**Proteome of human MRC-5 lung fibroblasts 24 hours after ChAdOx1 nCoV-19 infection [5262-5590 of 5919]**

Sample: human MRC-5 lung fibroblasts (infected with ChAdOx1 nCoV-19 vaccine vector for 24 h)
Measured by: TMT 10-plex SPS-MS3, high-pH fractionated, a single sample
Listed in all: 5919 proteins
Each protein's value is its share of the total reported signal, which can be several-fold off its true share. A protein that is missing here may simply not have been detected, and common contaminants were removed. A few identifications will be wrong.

FDX2, Ferredoxin-2, mitochondrial: 13 ppm
TLE5, TLE family member 5: 13 ppm
C16orf96, Uncharacterized protein C16orf96: 13 ppm
PPP1R14B, Protein phosphatase 1 regulatory subunit 14B: 13 ppm
SPEN, Msx2-interacting protein: 13 ppm
GTF3C3, General transcription factor 3C polypeptide 3: 13 ppm
DNAAF10, Dynein axonemal assembly factor 10: 13 ppm
HOOK2, Protein Hook homolog 2: 13 ppm
TMEM35A, Novel acetylcholine receptor chaperone: 13 ppm
NSUN6, tRNA (cytosine(72)-C(5))-methyltransferase NSUN6: 12 ppm
CORO2A, Coronin-2A: 12 ppm
KLHL29, Kelch-like protein 29: 12 ppm
SLC66A3, Solute carrier family 66 member 3: 12 ppm
RAB29, Ras-related protein Rab-7L1: 12 ppm
INIP, SOSS complex subunit C: 12 ppm
AS3MT, Arsenite methyltransferase: 12 ppm
NRGN, Neurogranin: 12 ppm
PTCD2, Pentatricopeptide repeat-containing protein 2, mitochondrial: 12 ppm
ELP5, Elongator complex protein 5: 12 ppm
SLC2A13, Proton myo-inositol cotransporter: 12 ppm
EEPD1, Endonuclease/exonuclease/phosphatase family domain-containing protein 1: 12 ppm
SLF1, SMC5-SMC6 complex localization factor protein 1: 12 ppm
PRORP, Mitochondrial ribonuclease P catalytic subunit: 12 ppm
FBXO2, F-box only protein 2: 12 ppm
PTPRF, Receptor-type tyrosine-protein phosphatase F: 12 ppm
TMEM63B, Mechanosensitive cation channel TMEM63B: 12 ppm
SLC20A2, Sodium-dependent phosphate transporter 2: 12 ppm
PABPC1L, Polyadenylate-binding protein 1-like: 12 ppm
ACP6, Lysophosphatidic acid phosphatase type 6: 12 ppm
IQSEC2, IQ motif and SEC7 domain-containing protein 2: 12 ppm
ACTR8, Actin-related protein 8: 12 ppm
CRAMP1, Protein cramped-like: 12 ppm
HDAC6, Protein deacetylase HDAC6: 12 ppm
C3, Complement C3: 12 ppm
TTF2, Transcription termination factor 2: 12 ppm
MALSU1, Mitochondrial assembly of ribosomal large subunit protein 1: 12 ppm
POLR3D, DNA-directed RNA polymerase III subunit RPC4: 12 ppm
SENP8, Sentrin-specific protease 8: 12 ppm
OTUD5, OTU domain-containing protein 5: 12 ppm
PLEKHA3, Pleckstrin homology domain-containing family A member 3: 12 ppm
FOXK2, Forkhead box protein K2: 12 ppm
TXNDC11, Thioredoxin domain-containing protein 11: 12 ppm
CPZ, Carboxypeptidase Z: 12 ppm
FEZ1, Fasciculation and elongation protein zeta-1: 12 ppm
FRS2, Fibroblast growth factor receptor substrate 2: 12 ppm
GAB1, GRB2-associated-binding protein 1: 12 ppm
RPP40, Ribonuclease P protein subunit p40: 12 ppm
FES, Tyrosine-protein kinase Fes/Fps: 12 ppm
GGT1, Glutathione hydrolase 1 proenzyme: 12 ppm
SH2B1, SH2B adapter protein 1: 12 ppm
ACTR5, Actin-related protein 5: 12 ppm
CEBPB, CCAAT/enhancer-binding protein beta: 12 ppm
PORCN, Protein-serine O-palmitoleoyltransferase porcupine: 12 ppm
MRPS14, Small ribosomal subunit protein uS14m: 12 ppm
FSIP2, Fibrous sheath-interacting protein 2: 12 ppm
SNX13, Sorting nexin-13: 12 ppm
CCNDBP1, Cyclin-D1-binding protein 1: 12 ppm
RUNX2, Runt-related transcription factor 2: 12 ppm
TICAM1, TIR domain-containing adapter molecule 1: 12 ppm
DSTYK, Dual serine/threonine and tyrosine protein kinase: 12 ppm
BMPR1A, Bone morphogenetic protein receptor type-1A: 12 ppm
AP5S1, AP-5 complex subunit sigma-1: 12 ppm
CCNYL1, Cyclin-Y-like protein 1: 12 ppm
FSTL3, Follistatin-related protein 3: 12 ppm
TMX4, Thioredoxin-related transmembrane protein 4: 12 ppm
TMEM222, Transmembrane protein 222: 12 ppm
NCAPG2, Condensin-2 complex subunit G2: 12 ppm
GPR37, Prosaposin receptor GPR37: 12 ppm
BORCS7, BLOC-1-related complex subunit 7: 12 ppm
HIKESHI, Protein Hikeshi: 12 ppm
KHNYN, Protein KHNYN: 12 ppm
TAB2, TGF-beta-activated kinase 1 and MAP3K7-binding protein 2: 12 ppm
ARID2, AT-rich interactive domain-containing protein 2: 12 ppm
THTPA, Thiamine-triphosphatase: 12 ppm
DHDDS, Dehydrodolichyl diphosphate synthase complex subunit DHDDS: 12 ppm
PNKD, Probable thioesterase PNKD: 12 ppm
ENTPD1, Ectonucleoside triphosphate diphosphohydrolase 1: 12 ppm
RBMXL1, RNA binding motif protein, X-linked-like-1: 12 ppm
NBDY, Negative regulator of P-body association: 11 ppm
LRP11, Low-density lipoprotein receptor-related protein 11: 11 ppm
SH3BP5L, SH3 domain-binding protein 5-like: 11 ppm
ALDH1A3, Retinaldehyde dehydrogenase 3: 11 ppm
PLEKHA2, Pleckstrin homology domain-containing family A member 2: 11 ppm
HCFC2, Host cell factor 2: 11 ppm
THEM4, Acyl-coenzyme A thioesterase THEM4: 11 ppm
MCAT, Malonyl-CoA-acyl carrier protein transacylase, mitochondrial: 11 ppm
TUBB2B, Tubulin beta-2B chain: 11 ppm
NDE1, Nuclear distribution protein nudE homolog 1: 11 ppm
UBN1, Ubinuclein-1: 11 ppm
WIPI1, WD repeat domain phosphoinositide-interacting protein 1: 11 ppm
METTL15, 12S rRNA N(4)-cytidine methyltransferase METTL15: 11 ppm
MAN1A1, Mannosyl-oligosaccharide 1,2-alpha-mannosidase IA: 11 ppm
DGKH, Diacylglycerol kinase eta: 11 ppm
IRF2BP1, Interferon regulatory factor 2-binding protein 1: 11 ppm
HUS1, Checkpoint protein HUS1: 11 ppm
SLC25A15, Mitochondrial ornithine transporter 1: 11 ppm
DESI2, Deubiquitinase DESI2: 11 ppm
DCHS1, Protocadherin-16: 11 ppm
ORC5, Origin recognition complex subunit 5: 11 ppm
SCAP, Sterol regulatory element-binding protein cleavage-activating protein: 11 ppm
DNAH2, Dynein axonemal heavy chain 2: 11 ppm
PAMR1, Inactive serine protease PAMR1: 11 ppm
IGSF8, Immunoglobulin superfamily member 8: 11 ppm
ZFP36L1, mRNA decay activator protein ZFP36L1: 11 ppm
BDNF, Neurotrophic factor BDNF precursor form: 11 ppm
DENND4B, DENN domain-containing protein 4B: 11 ppm
SLC30A9, Proton-coupled zinc antiporter SLC30A9, mitochondrial: 11 ppm
UBE3B, Ubiquitin-protein ligase E3B: 11 ppm
USF1, Upstream stimulatory factor 1: 11 ppm
MSANTD3, Myb/SANT-like DNA-binding domain-containing protein 3: 11 ppm
ANAPC2, Anaphase-promoting complex subunit 2: 11 ppm
TYMP, Thymidine phosphorylase: 11 ppm
DEGS1, Sphingolipid delta(4)-desaturase DES1: 11 ppm
SNX21, Sorting nexin-21: 11 ppm
EFHD1, EF-hand domain-containing protein D1: 11 ppm
NPM3, Nucleoplasmin-3: 11 ppm
CDK5RAP1, Mitochondrial tRNA methylthiotransferase CDK5RAP1: 11 ppm
PKNOX2, Homeobox protein PKNOX2: 11 ppm
CYB561D2, Transmembrane reductase CYB561D2: 11 ppm
CIAO2A, Cytosolic iron-sulfur assembly component 2A: 11 ppm
APOO, MICOS complex subunit MIC26: 11 ppm
MYO5B, Unconventional myosin-Vb: 11 ppm
PLXDC2, Plexin domain-containing protein 2: 11 ppm
CASTOR1, Cytosolic arginine sensor for mTORC1 subunit 1: 11 ppm
ZDBF2, DBF4-type zinc finger-containing protein 2: 11 ppm
DCAF5, DDB1- and CUL4-associated factor 5: 11 ppm
MGME1, Mitochondrial genome maintenance exonuclease 1: 11 ppm
SHROOM2, Protein Shroom2: 11 ppm
SLC25A40, Mitochondrial glutathione transporter SLC25A40: 11 ppm
POMP, Proteasome maturation protein: 11 ppm
ZNF248, Zinc finger protein 248: 11 ppm
GTF2H3, General transcription factor IIH subunit 3: 11 ppm
SHMT1, Serine hydroxymethyltransferase, cytosolic: 11 ppm
C4orf54, Uncharacterized protein C4orf54: 11 ppm
TENM3, Teneurin-3: 11 ppm
SIK2, Serine/threonine-protein kinase SIK2: 11 ppm
TNFAIP2, Tumor necrosis factor alpha-induced protein 2: 10 ppm
CLEC3B, Tetranectin: 10 ppm
TECPR1, Tectonin beta-propeller repeat-containing protein 1: 10 ppm
POP7, Ribonuclease P protein subunit p20: 10 ppm
CAAP1, Caspase activity and apoptosis inhibitor 1: 10 ppm
WDR19, WD repeat-containing protein 19: 10 ppm
ZZZ3, ZZ-type zinc finger-containing protein 3: 10 ppm
CINP, Cyclin-dependent kinase 2-interacting protein: 10 ppm
FZD1, Frizzled-1: 10 ppm
SLC44A1, Choline transporter-like protein 1: 10 ppm
NEIL2, Endonuclease 8-like 2: 10 ppm
FUT8, Alpha-(1,6)-fucosyltransferase: 10 ppm
ALPL, Alkaline phosphatase, tissue-nonspecific isozyme: 10 ppm
FEM1B, Protein fem-1 homolog B: 10 ppm
CEP83, Centrosomal protein of 83 kDa: 10 ppm
CPT1C, Palmitoyl thioesterase CPT1C: 10 ppm
PSEN1, Presenilin-1: 10 ppm
ADAMTSL4, ADAMTS-like protein 4: 10 ppm
PTGR2, Prostaglandin reductase 2: 10 ppm
PAXX, Protein PAXX: 10 ppm
LYN, Tyrosine-protein kinase Lyn: 10 ppm
PCNT, Pericentrin: 10 ppm
TMEM14C, Transmembrane protein 14C: 10 ppm
PDCD2, Programmed cell death protein 2: 10 ppm
ULK3, Serine/threonine-protein kinase ULK3: 10 ppm
URB2, Unhealthy ribosome biogenesis protein 2 homolog: 10 ppm
SHPK, Sedoheptulokinase: 10 ppm
PRDM2, PR domain zinc finger protein 2: 10 ppm
FBH1, F-box DNA helicase 1: 10 ppm
AHCYL2, Adenosylhomocysteinase 3: 10 ppm
TRO, Trophinin: 10 ppm
TSEN15, tRNA-splicing endonuclease subunit Sen15: 10 ppm
LIFR, Leukemia inhibitory factor receptor: 10 ppm
CIBAR1, CBY1-interacting BAR domain-containing protein 1: 9.9 ppm
IQCJ-SCHIP1, IQCJ-SCHIP1 readthrough transcript protein: 9.9 ppm
GALNT16, Polypeptide N-acetylgalactosaminyltransferase 16: 9.9 ppm
MED20, Mediator of RNA polymerase II transcription subunit 20: 9.9 ppm
MSMO1, Methylsterol monooxygenase 1: 9.9 ppm
CHCHD1, Small ribosomal subunit protein mS37: 9.9 ppm
BTBD9, BTB/POZ domain-containing protein 9: 9.9 ppm
MERTK, Tyrosine-protein kinase Mer: 9.9 ppm
GCNT4, Beta-1,3-galactosyl-O-glycosyl-glycoprotein beta-1,6-N-acetylglucosaminyltransferase 4: 9.9 ppm
NIN, Ninein: 9.8 ppm
ARNT, Aryl hydrocarbon receptor nuclear translocator: 9.8 ppm
TOR3A, Torsin-3A: 9.8 ppm
HSPA6, Heat shock 70 kDa protein 6: 9.8 ppm
PAPOLG, Poly(A) polymerase gamma: 9.8 ppm
CHEK2, Serine/threonine-protein kinase Chk2: 9.8 ppm
NAA15, N-alpha-acetyltransferase 15, NatA auxiliary subunit: 9.8 ppm
DTX2, Probable E3 ubiquitin-protein ligase DTX2: 9.7 ppm
ORAI1, Calcium release-activated calcium channel protein 1: 9.7 ppm
MAU2, MAU2 chromatid cohesion factor homolog: 9.7 ppm
TRIM41, E3 ubiquitin-protein ligase TRIM41: 9.7 ppm
NR2F2, COUP transcription factor 2: 9.6 ppm
STRBP, Spermatid perinuclear RNA-binding protein: 9.6 ppm
FAM98C, Protein FAM98C: 9.5 ppm
DPY19L4, Probable C-mannosyltransferase DPY19L4: 9.5 ppm
NUDT4, Diphosphoinositol polyphosphate phosphohydrolase 2: 9.5 ppm
HSCB, Iron-sulfur cluster co-chaperone protein HscB: 9.5 ppm
MDGA1, MAM domain-containing glycosylphosphatidylinositol anchor protein 1: 9.5 ppm
MAML2, Mastermind-like protein 2: 9.5 ppm
NEK4, Serine/threonine-protein kinase Nek4: 9.5 ppm
DCUN1D5, DCN1-like protein 5: 9.5 ppm
CLNS1A, Methylosome subunit pICln: 9.5 ppm
TMEM38B, Trimeric intracellular cation channel type B: 9.5 ppm
SYT11, Synaptotagmin-11: 9.5 ppm
ARID3A, AT-rich interactive domain-containing protein 3A: 9.5 ppm
MIEN1, Migration and invasion enhancer 1: 9.4 ppm
KAT14, Cysteine-rich protein 2-binding protein: 9.4 ppm
MYO9A, Unconventional myosin-IXa: 9.4 ppm
COA4, Cytochrome c oxidase assembly factor 4 homolog, mitochondrial: 9.4 ppm
BBS7, BBSome complex member BBS7: 9.4 ppm
ACAP3, Arf-GAP with coiled-coil, ANK repeat and PH domain-containing protein 3: 9.3 ppm
SAAL1, Protein SAAL1: 9.3 ppm
MFSD6, Major facilitator superfamily domain-containing protein 6: 9.3 ppm
POLR2I, DNA-directed RNA polymerase II subunit RPB9: 9.3 ppm
HINT3, Adenosine 5'-monophosphoramidase HINT3: 9.3 ppm
PPP1R12B, Protein phosphatase 1 regulatory subunit 12B: 9.2 ppm
BLOC1S3, Biogenesis of lysosome-related organelles complex 1 subunit 3: 9.2 ppm
CEP68, Centrosomal protein of 68 kDa: 9.2 ppm
NLRX1, NLR family member X1: 9.2 ppm
TTC7A, Tetratricopeptide repeat protein 7A: 9.2 ppm
AKAP1, A-kinase anchor protein 1, mitochondrial: 9.2 ppm
TMEM179B, Transmembrane protein 179B: 9.2 ppm
PI4K2B, Phosphatidylinositol 4-kinase type 2-beta: 9.2 ppm
NFATC2IP, NFATC2-interacting protein: 9.2 ppm
GNB3, Guanine nucleotide-binding protein G(I)/G(S)/G(T) subunit beta-3: 9.2 ppm
LRRC8D, Volume-regulated anion channel subunit LRRC8D: 9.1 ppm
SLC25A32, Solute carrier family 25 member 32: 9.1 ppm
MT1X, Metallothionein-1X: 9.1 ppm
AMOTL1, Angiomotin-like protein 1: 9.1 ppm
RLIG1, RNA ligase 1: 9.1 ppm
ZNF606, Zinc finger protein 606: 9.1 ppm
TRPT1, tRNA 2'-phosphotransferase 1: 9 ppm
ABHD13, Protein ABHD13: 9 ppm
AKR1B10, Aldo-keto reductase family 1 member B10: 9 ppm
GTF2A2, Transcription initiation factor IIA subunit 2: 9 ppm
CPS1, Carbamoyl-phosphate synthase [ammonia], mitochondrial: 9 ppm
ZNF322, Zinc finger protein 322: 9 ppm
KIN, DNA/RNA-binding protein KIN17: 9 ppm
ARL5A, ADP-ribosylation factor-like protein 5A: 9 ppm
NEK1, Serine/threonine-protein kinase Nek1: 8.9 ppm
ZFYVE27, Protrudin: 8.9 ppm
OSGEPL1, tRNA N6-adenosine threonylcarbamoyltransferase, mitochondrial: 8.9 ppm
OAS3, 2'-5'-oligoadenylate synthase 3: 8.9 ppm
VPS13B, Intermembrane lipid transfer protein VPS13B: 8.9 ppm
CYTH1, Cytohesin-1: 8.9 ppm
ITPRIP, Inositol 1,4,5-trisphosphate receptor-interacting protein: 8.9 ppm
PLEKHA1, Pleckstrin homology domain-containing family A member 1: 8.9 ppm
USP20, Ubiquitin carboxyl-terminal hydrolase 20: 8.8 ppm
TMEM259, Membralin: 8.8 ppm
EYA3, Protein phosphatase EYA3: 8.8 ppm
RFC5, Replication factor C subunit 5: 8.8 ppm
ZFP42, Zinc finger protein 42 homolog: 8.8 ppm
NOP10, H/ACA ribonucleoprotein complex subunit 3: 8.7 ppm
S1PR2, Sphingosine 1-phosphate receptor 2: 8.7 ppm
SEC61A2, Protein transport protein Sec61 subunit alpha isoform 2: 8.7 ppm
TYMS, Thymidylate synthase: 8.7 ppm
ADGRA2, Adhesion G protein-coupled receptor A2: 8.7 ppm
LRWD1, Leucine-rich repeat and WD repeat-containing protein 1: 8.7 ppm
VNN1, Pantetheinase: 8.7 ppm
SETX, Probable helicase senataxin: 8.6 ppm
STX17, Syntaxin-17: 8.6 ppm
ARL14EP, ARL14 effector protein: 8.6 ppm
ARHGAP39, Rho GTPase-activating protein 39: 8.6 ppm
FER, Tyrosine-protein kinase Fer: 8.6 ppm
ENO3, Beta-enolase: 8.5 ppm
FAM20C, Extracellular serine/threonine protein kinase FAM20C: 8.5 ppm
NAA30, N-alpha-acetyltransferase 30: 8.5 ppm
TFPI2, Tissue factor pathway inhibitor 2: 8.5 ppm
CAPZB, F-actin-capping protein subunit beta: 8.5 ppm
DIPK2A, Divergent protein kinase domain 2A: 8.5 ppm
ATF7IP, Activating transcription factor 7-interacting protein 1: 8.5 ppm
TMEM160, Transmembrane protein 160: 8.5 ppm
PLA2G4A, Cytosolic phospholipase A2: 8.4 ppm
POLE4, DNA polymerase epsilon subunit 4: 8.4 ppm
SAT2, Thialysine N-epsilon-acetyltransferase: 8.4 ppm
C2CD2L, Phospholipid transfer protein C2CD2L: 8.4 ppm
LRCH1, Leucine-rich repeat and calponin homology domain-containing protein 1: 8.4 ppm
MFAP5, Microfibrillar-associated protein 5: 8.4 ppm
MLLT11, Protein AF1q: 8.4 ppm
RPL36AL, Ribosomal protein eL42-like: 8.4 ppm
ARID1B, AT-rich interactive domain-containing protein 1B: 8.4 ppm
AHDC1, Transcription factor Gibbin: 8.3 ppm
SEC14L1, SEC14-like protein 1: 8.3 ppm
ARL6IP4, ADP-ribosylation factor-like protein 6-interacting protein 4: 8.3 ppm
RANGRF, Ran guanine nucleotide release factor: 8.3 ppm
NR2C2AP, Nuclear receptor 2C2-associated protein: 8.3 ppm
LCMT2, tRNA wybutosine-synthesizing protein 4: 8.3 ppm
FAM171A2, Protein FAM171A2: 8.3 ppm
RPP38, Ribonuclease P protein subunit p38: 8.3 ppm
BMPR2, Bone morphogenetic protein receptor type-2: 8.3 ppm
DMWD, Dystrophia myotonica WD repeat-containing protein: 8.3 ppm
GNAO1, Guanine nucleotide-binding protein G(o) subunit alpha: 8.3 ppm
ZNF579, Zinc finger protein 579: 8.2 ppm
ESRP1, Epithelial splicing regulatory protein 1: 8.2 ppm
AHR, Aryl hydrocarbon receptor: 8.2 ppm
NKIRAS1, NF-kappa-B inhibitor-interacting Ras-like protein 1: 8.2 ppm
POMT1, Protein O-mannosyl-transferase 1: 8.2 ppm
GINM1, Glycoprotein integral membrane protein 1: 8.2 ppm
KIF21A, Kinesin-like protein KIF21A: 8.2 ppm
MAP3K7CL, MAP3K7 C-terminal-like protein: 8.2 ppm
COX20, Cytochrome c oxidase assembly protein COX20, mitochondrial: 8.2 ppm
SMC6, Structural maintenance of chromosomes protein 6: 8.2 ppm
HSD11B1, 11-beta-hydroxysteroid dehydrogenase 1: 8.1 ppm
UBE2E3, Ubiquitin-conjugating enzyme E2 E3: 8.1 ppm
CCDC127, Coiled-coil domain-containing protein 127: 8.1 ppm
F11, Coagulation factor XI: 8.1 ppm
NAP1L5, Nucleosome assembly protein 1-like 5: 8.1 ppm
ORC3, Origin recognition complex subunit 3: 8.1 ppm
PRUNE2, Protein prune homolog 2: 8 ppm
JAM2, Junctional adhesion molecule B: 8 ppm
TRIM11, E3 ubiquitin-protein ligase TRIM11: 8 ppm
RRP36, Ribosomal RNA processing protein 36 homolog: 8 ppm
SOWAHC, Ankyrin repeat domain-containing protein SOWAHC: 8 ppm
PUS7, Pseudouridylate synthase 7 homolog: 8 ppm
PLEKHM1, Pleckstrin homology domain-containing family M member 1: 8 ppm
GDAP1, Ganglioside-induced differentiation-associated protein 1: 8 ppm
BLTP2, Bridge-like lipid transfer protein family member 2: 8 ppm
GPC6, Glypican-6: 8 ppm
NPTX1, Neuronal pentraxin-1: 8 ppm
AGA, N(4)-(beta-N-acetylglucosaminyl)-L-asparaginase: 8 ppm
STK17A, Serine/threonine-protein kinase 17A: 8 ppm
HOXB5, Homeobox protein Hox-B5: 7.9 ppm
TARBP1, tRNA (guanosine(18)-2'-O)-methyltransferase TARBP1: 7.9 ppm
DDX59, Probable ATP-dependent RNA helicase DDX59: 7.9 ppm
ARAP3, Arf-GAP with Rho-GAP domain, ANK repeat and PH domain-containing protein 3: 7.8 ppm
GMFG, Glia maturation factor gamma: 7.8 ppm
TAF9, Transcription initiation factor TFIID subunit 9: 7.8 ppm
CAPN15, Calpain-15: 7.8 ppm
CSDC2, Cold shock domain-containing protein C2: 7.8 ppm
PRC1, Protein regulator of cytokinesis 1: 7.7 ppm
CHD9, Chromodomain-helicase-DNA-binding protein 9: 7.7 ppm